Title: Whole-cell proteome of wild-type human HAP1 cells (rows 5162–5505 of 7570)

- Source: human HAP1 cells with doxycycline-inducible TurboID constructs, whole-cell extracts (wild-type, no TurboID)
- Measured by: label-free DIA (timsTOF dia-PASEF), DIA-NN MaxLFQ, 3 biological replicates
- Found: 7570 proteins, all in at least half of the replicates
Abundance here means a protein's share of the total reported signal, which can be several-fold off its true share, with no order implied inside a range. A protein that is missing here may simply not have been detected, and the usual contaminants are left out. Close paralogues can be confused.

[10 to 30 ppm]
- ABCB1 – ATP-dependent translocase ABCB1
- ABCB7 – Iron-sulfur clusters transporter ABCB7, mitochondrial
- ABCC1 – Multidrug resistance-associated protein 1
- ABCC4 – ATP-binding cassette sub-family C member 4
- ABHD12 – Lysophosphatidylserine lipase ABHD12
- ADAM10 – Disintegrin and metalloproteinase domain-containing protein 10
- ADGRL2 – Adhesion G protein-coupled receptor L2
- AGAP1 – Arf-GAP with GTPase, ANK repeat and PH domain-containing protein 1
- AGPAT5 – 1-acyl-sn-glycerol-3-phosphate acyltransferase epsilon
- AK4 – Adenylate kinase 4, mitochondrial
- ALCAM – CD166 antigen
- ALDH1A2 – Retinal dehydrogenase 2
- ANAPC10 – Anaphase-promoting complex subunit 10
- ANAPC2 – Anaphase-promoting complex subunit 2
- ANKLE2 – Ankyrin repeat and LEM domain-containing protein 2
- ANKRD16 – Ankyrin repeat domain-containing protein 16
- AP3M2 – AP-3 complex subunit mu-2
- AP4B1 – AP-4 complex subunit beta-1
- AP4E1 – AP-4 complex subunit epsilon-1
- AP4M1 – AP-4 complex subunit mu-1
- APEX2 – DNA-(apurinic or apyrimidinic site) endonuclease 2
- APPBP2 – Amyloid protein-binding protein 2
- APTX – Aprataxin
- ARF1 – ADP-ribosylation factor 1
- ARHGEF10 – Rho guanine nucleotide exchange factor 10
- ARMC10 – Armadillo repeat-containing protein 10
- ARMC5 – Armadillo repeat-containing protein 5
- ASTE1 – Single-strand DNA endonuclease ASTE1
- ATG101 – Autophagy-related protein 101
- ATG13 – Autophagy-related protein 13
- ATPAF2 – ATP synthase mitochondrial F1 complex assembly factor 2
- AUP1 – Lipid droplet-regulating VLDL assembly factor AUP1
- B4GALT2 – Beta-1,4-galactosyltransferase 2
- BCL7C – B-cell CLL/lymphoma 7 protein family member C
- BCORL1 – BCL-6 corepressor-like protein 1
- BLOC1S6 – Biogenesis of lysosome-related organelles complex 1 subunit 6
- BLTP3B – Bridge-like lipid transfer protein family member 3B
- BORCS8 – BLOC-1-related complex subunit 8
- BPHL – Serine hydrolase BPHL
- C15orf39 – Uncharacterized protein C15orf39
- C19orf47 – Uncharacterized protein C19orf47
- C19orf53 – Leydig cell tumor 10 kDa protein homolog
- C2CD5 – C2 domain-containing protein 5
- CABIN1 – Calcineurin-binding protein cabin-1
- CACNA2D2 – Voltage-dependent calcium channel subunit alpha-2/delta-2
- CBX2 – Chromobox protein homolog 2
- CC2D1B – Coiled-coil and C2 domain-containing protein 1B
- CCDC117 – Coiled-coil domain-containing protein 117
- CCDC127 – Coiled-coil domain-containing protein 127
- CCDC88C – Protein Daple
- CCNDBP1 – Cyclin-D1-binding protein 1
- CDKN3 – Cyclin-dependent kinase inhibitor 3
- CDR2 – Cerebellar degeneration-related protein 2
- CENPP – Centromere protein P
- CENPQ – Centromere protein Q
- CENPU – Centromere protein U
- CEP250 – Centrosome-associated protein CEP250
- CEP290 – Centrosomal protein of 290 kDa
- CETN3 – Centrin-3
- CGNL1 – Cingulin-like protein 1
- CHML – Rab proteins geranylgeranyltransferase component A 2
- CHTF18 – Chromosome transmission fidelity protein 18 homolog
- CLCC1 – Chloride channel CLIC-like protein 1
- CLN6 – Ceroid-lipofuscinosis neuronal protein 6
- CNNM4 – Metal transporter CNNM4
- CNOT8 – CCR4-NOT transcription complex subunit 8
- CNPY4 – Protein canopy homolog 4
- COL2A1 – Collagen alpha-1(II) chain
- COMMD1 – COMM domain-containing protein 1
- COQ7 – NADPH-dependent 3-demethoxyubiquinone 3-hydroxylase, mitochondrial
- COQ8B – Atypical kinase COQ8B, mitochondrial
- CRABP2 – Cellular retinoic acid-binding protein 2
- CRYBG3 – Very large A-kinase anchor protein
- CUL7 – Cullin-7
- CYREN – Cell cycle regulator of non-homologous end joining
- DAB2IP – Disabled homolog 2-interacting protein
- DDHD2 – Triacylglycerol hydrolase DDHD2
- DEPDC1B – DEP domain-containing protein 1B
- DGLUCY – D-glutamate cyclase, mitochondrial
- DHDDS – Dehydrodolichyl diphosphate synthase complex subunit DHDDS
- DIS3L – DIS3-like exonuclease 1
- DMXL2 – DmX-like protein 2
- DOCK1 – Dedicator of cytokinesis protein 1
- DROSHA – Ribonuclease 3
- DUSP14 – Dual specificity protein phosphatase 14
- EIF4EBP2 – Eukaryotic translation initiation factor 4E-binding protein 2
- ELP4 – Elongator complex protein 4
- EMSY – BRCA2-interacting transcriptional repressor EMSY
- ENTR1 – Endosome-associated-trafficking regulator 1
- EOGT – EGF domain-specific O-linked N-acetylglucosamine transferase
- EPB41L1 – Band 4.1-like protein 1
- ERCC1 – DNA excision repair protein ERCC-1
- ERICH1 – Glutamate-rich protein 1
- ERLEC1 – Endoplasmic reticulum lectin 1
- EVI5 – Ecotropic viral integration site 5 protein homolog
- FAM193A – Protein FAM193A
- FAM53C – Protein FAM53C
- FAM76B – Protein FAM76B
- FAM83H – Protein FAM83H
- FARP2 – FERM, ARHGEF and pleckstrin domain-containing protein 2
- FARS2 – Phenylalanine--tRNA ligase, mitochondrial
- FAT1 – Protocadherin Fat 1
- FBLIM1 – Filamin-binding LIM protein 1
- FBLN1 – Fibulin-1
- FBRS – Probable fibrosin-1
- FBXL12 – F-box/LRR-repeat protein 12
- FBXW8 – F-box/WD repeat-containing protein 8
- FGD1 – FYVE, RhoGEF and PH domain-containing protein 1
- FKBP14 – Peptidyl-prolyl cis-trans isomerase FKBP14
- FNDC3A – Fibronectin type-III domain-containing protein 3A
- GAB2 – GRB2-associated-binding protein 2
- GALNT1 – Polypeptide N-acetylgalactosaminyltransferase 1
- GCHFR – GTP cyclohydrolase 1 feedback regulatory protein
- GGNBP2 – Gametogenetin-binding protein 2
- GGPS1 – Geranylgeranyl pyrophosphate synthase
- GLCE – D-glucuronyl C5-epimerase
- GLT8D1 – Glycosyltransferase 8 domain-containing protein 1
- GMPR – GMP reductase 1
- GOLM1 – Golgi membrane protein 1
- GTPBP6 – Putative GTP-binding protein 6
- GUF1 – Translation factor GUF1, mitochondrial
- GYG2 – Glycogenin-2
- HDDC3 – Guanosine-3',5'-bis(diphosphate) 3'-pyrophosphohydrolase MESH1
- HNMT – Histamine N-methyltransferase
- HOMER2 – Homer protein homolog 2
- HPS3 – BLOC-2 complex member HPS3
- HRAS – GTPase HRas
- HSCB – Iron-sulfur cluster co-chaperone protein HscB
- HSD17B8 – (3R)-3-hydroxyacyl-CoA dehydrogenase
- IBTK – Inhibitor of Bruton tyrosine kinase
- IFNGR1 – Interferon gamma receptor 1
- IFT122 – Intraflagellar transport protein 122 homolog
- IFT57 – Intraflagellar transport protein 57 homolog
- IFT74 – Intraflagellar transport protein 74 homolog
- ILRUN – Protein ILRUN
- IRF3 – Interferon regulatory factor 3
- ITFG1 – T-cell immunomodulatory protein
- ITGA2 – Integrin alpha-2
- JAK1 – Tyrosine-protein kinase JAK1
- KATNB1 – Katanin p80 WD40 repeat-containing subunit B1
- KCTD12 – BTB/POZ domain-containing protein KCTD12
- KDM3A – Lysine-specific demethylase 3A
- KDM5B – Lysine-specific demethylase 5B
- KHDRBS3 – KH domain-containing, RNA-binding, signal transduction-associated protein 3
- KIF3B – Kinesin-like protein KIF3B
- KLHL11 – Kelch-like protein 11
- KMT2C – Histone-lysine N-methyltransferase 2C
- KMT2D – Histone-lysine N-methyltransferase 2D
- KMT5A – N-lysine methyltransferase KMT5A
- L3MBTL3 – Lethal(3)malignant brain tumor-like protein 3
- LARP1B – La-related protein 1B
- LARP6 – La-related protein 6
- LDB1 – LIM domain-binding protein 1
- LEMD2 – LEM domain-containing protein 2
- LENG1 – Leukocyte receptor cluster member 1
- LIN9 – Protein lin-9 homolog
- LPIN1 – Phosphatidate phosphatase LPIN1
- LRCH1 – Leucine-rich repeat and calponin homology domain-containing protein 1
- LRRC1 – Leucine-rich repeat-containing protein 1
- LRRC8A – Volume-regulated anion channel subunit LRRC8A
- LYSMD1 – LysM and putative peptidoglycan-binding domain-containing protein 1
- MAD2L1BP – MAD2L1-binding protein
- MALT1 – Mucosa-associated lymphoid tissue lymphoma translocation protein 1
- MAN2A1 – Alpha-mannosidase 2
- MAP2K3 – Dual specificity mitogen-activated protein kinase kinase 3
- MAP3K4 – Mitogen-activated protein kinase kinase kinase 4
- MAPK8 – Mitogen-activated protein kinase 8
- MAST4 – Microtubule-associated serine/threonine-protein kinase 4
- MBD1 – Methyl-CpG-binding domain protein 1
- MCCC1 – Methylcrotonoyl-CoA carboxylase subunit alpha, mitochondrial
- MDP1 – Magnesium-dependent phosphatase 1
- MEAK7 – MTOR-associated protein MEAK7
- MED28 – Mediator of RNA polymerase II transcription subunit 28
- MED6 – Mediator of RNA polymerase II transcription subunit 6
- MED9 – Mediator of RNA polymerase II transcription subunit 9
- MFN1 – Mitofusin-1
- MICAL3 – [F-actin]-monooxygenase MICAL3
- MICALL1 – MICAL-like protein 1
- MIF4GD – MIF4G domain-containing protein
- MME – Neprilysin
- MNX1 – Motor neuron and pancreas homeobox protein 1
- MPC2 – Mitochondrial pyruvate carrier 2
- MRC2 – C-type mannose receptor 2
- MRM3 – rRNA methyltransferase 3, mitochondrial
- MRPL57 – Large ribosomal subunit protein mL63
- MRPS14 – Small ribosomal subunit protein uS14m
- MT-ATP8 – ATP synthase F(0) complex subunit 8
- MTMR14 – Phosphatidylinositol-3,5-bisphosphate 3-phosphatase MTMR14
- MTMR3 – Phosphatidylinositol-3,5-bisphosphate 3-phosphatase MTMR3
- MTMR4 – Phosphatidylinositol-3,5-bisphosphate 3-phosphatase MTMR4
- MYO19 – Unconventional myosin-XIX
- MYO5B – Unconventional myosin-Vb
- NAA38 – N-alpha-acetyltransferase 38, NatC auxiliary subunit
- NAT1 – Arylamine N-acetyltransferase 1
- NBEA – Neurobeachin
- NBR1 – Next to BRCA1 gene 1 protein
- NCOA3 – Nuclear receptor coactivator 3
- NCOA7 – Nuclear receptor coactivator 7
- NEK6 – Serine/threonine-protein kinase Nek6
- NFATC1 – Nuclear factor of activated T-cells, cytoplasmic 1
- NIN – Ninein
- NME3 – Nucleoside diphosphate kinase 3
- NOMO1 – BOS complex subunit NOMO1
- NUBPL – Iron-sulfur cluster transfer protein NUBPL
- NXT1 – NTF2-related export protein 1
- OCC1 – Overexpressed in colon carcinoma 1 protein
- OFD1 – Centriole and centriolar satellite protein OFD1
- OSBPL2 – Oxysterol-binding protein-related protein 2
- PAGR1 – PAXIP1-associated glutamate-rich protein 1
- PCGF5 – Polycomb group RING finger protein 5
- PDE6D – Retinal rod rhodopsin-sensitive cGMP 3',5'-cyclic phosphodiesterase subunit delta
- PEAK1 – Inactive tyrosine-protein kinase PEAK1
- PEX11B – Peroxisomal membrane protein 11B
- PEX13 – Peroxisomal membrane protein PEX13
- PEX3 – Peroxisomal biogenesis factor 3
- PFKFB3 – 6-phosphofructo-2-kinase/fructose-2,6-bisphosphatase 3
- PHF19 – PHD finger protein 19
- PHF20L1 – PHD finger protein 20-like protein 1
- PHKA2 – Phosphorylase b kinase regulatory subunit alpha, liver isoform
- PI4K2B – Phosphatidylinositol 4-kinase type 2-beta
- PINX1 – PIN2/TERF1-interacting telomerase inhibitor 1
- PJA2 – E3 ubiquitin-protein ligase Praja-2
- PLCH1 – 1-phosphatidylinositol 4,5-bisphosphate phosphodiesterase eta-1
- PLEKHM2 – Pleckstrin homology domain-containing family M member 2
- PLEKHO2 – Pleckstrin homology domain-containing family O member 2
- PPP1R13L – RelA-associated inhibitor
- PPP2R5A – Serine/threonine-protein phosphatase 2A 56 kDa regulatory subunit alpha isoform
- PRODH – Proline dehydrogenase 1, mitochondrial
- PTCD1 – Pentatricopeptide repeat-containing protein 1, mitochondrial
- PTEN – Phosphatidylinositol 3,4,5-trisphosphate 3-phosphatase and dual-specificity protein phosphatase PTEN
- PTOV1 – Prostate tumor-overexpressed gene 1 protein
- PYGO2 – Pygopus homolog 2
- R3HCC1L – Coiled-coil domain-containing protein R3HCC1L
- RAD51AP1 – RAD51-associated protein 1
- RADX – RPA-related protein RADX
- RALGAPB – Ral GTPase-activating protein subunit beta
- RASAL2 – Ras GTPase-activating protein nGAP
- RAVER2 – Ribonucleoprotein PTB-binding 2
- RBM15B – Putative RNA-binding protein 15B
- RBM41 – RNA-binding protein 41
- RBPMS2 – RNA-binding protein with multiple splicing 2
- RBSN – Rabenosyn-5
- RC3H2 – Roquin-2
- REEP4 – Receptor expression-enhancing protein 4
- REPIN1 – DNA-binding protein REPIN1
- RFX1 – MHC class II regulatory factor RFX1
- RHPN2 – Rhophilin-2
- RNF130 – E3 ubiquitin-protein ligase RNF130
- RNF34 – E3 ubiquitin-protein ligase RNF34
- RNF41 – E3 ubiquitin-protein ligase NRDP1
- RPAP2 – Putative RNA polymerase II subunit B1 CTD phosphatase RPAP2
- RPP14 – Ribonuclease P protein subunit p14
- RPS6KC1 – Ribosomal protein S6 kinase delta-1
- RPUSD3 – Mitochondrial mRNA pseudouridine synthase RPUSD3
- RTN4IP1 – NAD(P)H oxidoreductase RTN4IP1, mitochondrial
- RUFY2 – RUN and FYVE domain-containing protein 2
- SALL3 – Sal-like protein 3
- SAMD4A – Protein Smaug homolog 1
- SARM1 – NAD(+) hydrolase SARM1
- SCAI – Protein SCAI
- SCO2 – Protein SCO2 homolog, mitochondrial
- SDC2 – Syndecan-2
- SECISBP2L – Selenocysteine insertion sequence-binding protein 2-like
- SEL1L – Protein sel-1 homolog 1
- SELENOS – Selenoprotein S
- SEMA6A – Semaphorin-6A
- SETD1A – Histone-lysine N-methyltransferase SETD1A
- SETMAR – Histone-lysine N-methyltransferase SETMAR
- SETX – Probable helicase senataxin
- SGPL1 – Sphingosine-1-phosphate lyase 1
- SIN3B – Paired amphipathic helix protein Sin3b
- SIRT2 – NAD-dependent protein deacetylase sirtuin-2
- SIRT5 – NAD-dependent protein deacylase sirtuin-5, mitochondrial
- SIRT6 – NAD-dependent protein deacylase sirtuin-6
- SLC12A9 – Solute carrier family 12 member 9
- SLC25A15 – Mitochondrial ornithine transporter 1
- SMC1B – Structural maintenance of chromosomes protein 1B
- SMG5 – Nonsense-mediated mRNA decay factor SMG5
- SMIM12 – Small integral membrane protein 12
- SNX24 – Sorting nexin-24
- SNX7 – Sorting nexin-7
- SPPL2A – Signal peptide peptidase-like 2A
- SUOX – Sulfite oxidase, mitochondrial
- SUSD5 – Sushi domain-containing protein 5
- TAB2 – TGF-beta-activated kinase 1 and MAP3K7-binding protein 2
- TAGLN – Transgelin
- TAOK3 – Serine/threonine-protein kinase TAO3
- TARS3 – Threonine--tRNA ligase 2, cytoplasmic
- TBC1D2B – TBC1 domain family member 2B
- TCEAL1 – Transcription elongation factor A protein-like 1
- TCF20 – Transcription factor 20
- TENT4B – Terminal nucleotidyltransferase 4B
- TGFB1 – Transforming growth factor beta-1 proprotein
- TGFBRAP1 – Transforming growth factor-beta receptor-associated protein 1
- THEM4 – Acyl-coenzyme A thioesterase THEM4
- THNSL1 – Threonine synthase-like 1
- TM9SF1 – Transmembrane 9 superfamily member 1
- TMED8 – Protein TMED8
- TMEM14C – Transmembrane protein 14C
- TMEM201 – Transmembrane protein 201
- TMEM41B – Transmembrane protein 41B
- TMEM87A – Transmembrane protein 87A
- TMLHE – Trimethyllysine dioxygenase, mitochondrial
- TOM1L2 – TOM1-like protein 2
- TONSL – Tonsoku-like protein
- TOR1B – Torsin-1B
- TPBG – Trophoblast glycoprotein
- TPPP3 – Tubulin polymerization-promoting protein family member 3
- TRAF4 – TNF receptor-associated factor 4
- TRIM3 – Tripartite motif-containing protein 3
- TRIM4 – E3 ubiquitin-protein ligase TRIM4
- TRIM65 – E3 ubiquitin-protein ligase TRIM65
- TRMU – Mitochondrial tRNA-specific 2-thiouridylase 1
- TSPAN13 – Tetraspanin-13
- TSTD2 – Thiosulfate sulfurtransferase/rhodanese-like domain-containing protein 2
- TTLL4 – Tubulin monoglutamylase TTLL4
- TUBGCP5 – Gamma-tubulin complex component 5
- TUSC2 – Tumor suppressor candidate 2
- TXNL4B – Thioredoxin-like protein 4B
- TXNRD2 – Thioredoxin reductase 2, mitochondrial
- TYRO3 – Tyrosine-protein kinase receptor TYRO3
- TYW3 – tRNA wybutosine-synthesizing protein 3 homolog
- UBR3 – E3 ubiquitin-protein ligase UBR3
- URM1 – Ubiquitin-related modifier 1
- USP33 – Ubiquitin carboxyl-terminal hydrolase 33
- USP38 – Ubiquitin carboxyl-terminal hydrolase 38
- USP4 – Ubiquitin carboxyl-terminal hydrolase 4
- VIPAS39 – Spermatogenesis-defective protein 39 homolog
- VMA22 – Vacuolar ATPase assembly protein VMA22
- VPS41 – Vacuolar protein sorting-associated protein 41 homolog
- VRK3 – Serine/threonine-protein kinase VRK3
- WDR24 – GATOR2 complex protein WDR24
- WNK2 – Serine/threonine-protein kinase WNK2
- XYLB – Xylulose kinase
- YIF1B – Protein YIF1B
- ZBED4 – Zinc finger BED domain-containing protein 4
- ZBTB2 – Zinc finger and BTB domain-containing protein 2
- ZBTB7A – Zinc finger and BTB domain-containing protein 7A
- ZC3H7A – Zinc finger CCCH domain-containing protein 7A
- ZHX2 – Zinc fingers and homeoboxes protein 2
- ZMYND19 – Zinc finger MYND domain-containing protein 19
- ZNF536 – Zinc finger protein 536
- ZNF618 – Zinc finger protein 618
- ZZZ3 – ZZ-type zinc finger-containing protein 3